## ACTA2, Actin alpha 2, smooth muscle in Canis lupus

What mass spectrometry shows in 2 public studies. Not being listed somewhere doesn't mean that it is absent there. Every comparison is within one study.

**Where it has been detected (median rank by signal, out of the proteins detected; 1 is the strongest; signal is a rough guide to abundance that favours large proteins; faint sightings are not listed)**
- mammary tumor  #10 of 2000 (1 study)

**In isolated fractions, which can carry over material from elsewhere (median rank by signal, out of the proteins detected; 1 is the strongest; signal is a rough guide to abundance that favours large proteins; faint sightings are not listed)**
- jejunum, mucus  #3 of 3500 (1 study)
- ileum, mucus  #3 of 3100 (1 study)
- duodenum, mucus  #4 of 3300 (1 study)
- proximal colon, mucus  #6 of 3200 (1 study)
- cecum, mucus  #6 of 2700 (1 study)
- distal colon, mucus  #7 of 3600 (1 study)